Gallus gallus RPS13 – Small ribosomal subunit protein uS15 [Q6ITC7]

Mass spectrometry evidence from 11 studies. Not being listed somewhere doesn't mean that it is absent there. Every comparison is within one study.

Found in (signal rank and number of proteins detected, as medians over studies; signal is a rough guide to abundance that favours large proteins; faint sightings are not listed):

- DT40 cells	rank 140 of 5100 (2 studies, 84 to 200)
- egg tooth	rank 160 of 1400 (1 study)
- upper beak epithelium	rank 160 of 1500 (1 study)
- liver	rank 260 of 3300 (2 studies, 250 to 270)
- midbrain	rank 380 of 5800 (1 study)
- brain	rank 470 of 6300 (1 study)
- DF-1 cells (Gallus gallus with Infectious bursal disease virus)	rank 350 of 2900 (1 study)
- DF-1 cells	rank 460 of 2800 (1 study)
- bursa of Fabricius (Gallus gallus with Reticuloendotheliosis virus)	rank 740 of 5600 (1 study)
- skeletal muscle	rank 400 of 1000 (1 study)
- breast muscle	rank 660 of 1300 (1 study)
- embryonic fibroblasts	rank 1100 of 2300 (1 study)

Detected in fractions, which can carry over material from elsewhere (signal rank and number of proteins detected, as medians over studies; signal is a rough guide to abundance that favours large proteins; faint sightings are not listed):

- DT40 cells, chromatin	rank 440 of 4200 (1 study)